== UspA domain-containing protein (A0A0R0GX77), Glycine max ==

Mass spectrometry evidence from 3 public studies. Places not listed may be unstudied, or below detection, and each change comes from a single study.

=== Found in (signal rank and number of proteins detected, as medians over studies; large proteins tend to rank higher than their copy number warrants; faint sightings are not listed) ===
alternative protein food  no. 1300 of 4300 (1 study)
seed  no. 2100 of 3500 (1 study)
leaf  no. 3200 of 7200 (1 study)